## Serum cationic metabolites of female BALB/c mice fed a fiber-rich versus a fiber-free diet

Specific-pathogen-free female BALB/c mice were fed either a fiber-rich or a fiber-free diet for 40 days. Serum polar metabolites were then compared by capillary electrophoresis–mass spectrometry in positive ion mode. Fiber is fermented by gut bacteria, and removing it reshapes the microbiota and the metabolites it supplies to the host.

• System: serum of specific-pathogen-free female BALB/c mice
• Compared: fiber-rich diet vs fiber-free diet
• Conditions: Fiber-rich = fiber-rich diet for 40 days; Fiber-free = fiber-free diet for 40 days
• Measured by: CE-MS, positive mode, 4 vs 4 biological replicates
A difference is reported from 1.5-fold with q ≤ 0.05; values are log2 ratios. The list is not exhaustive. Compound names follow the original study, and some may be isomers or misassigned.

Of 63 compounds tested, 2 were higher and 1 lower in “Fiber-rich” than in “Fiber-free”.

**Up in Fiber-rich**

| Name | Log2 fold change | Same direction in |
| --- | --- | --- |
| Trimethylamine N-oxide | +2.5 | 4/4 |
| Dimethylglycine | +1.1 | 4/4 |

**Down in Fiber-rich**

| Molecule | Log2 fold change | Same direction in |
| --- | --- | --- |
| 2-Aminoadipic acid | -1.0 | 4/4 |

Trimethylamine N-oxide and dimethylglycine, both linked to choline metabolism, are higher on the fiber-rich diet, and standard chow shows a similar shift. Trimethylamine N-oxide depends on gut bacteria converting dietary choline or carnitine to trimethylamine. The two diets are not matched apart from fiber, so other ingredients may drive part of the difference.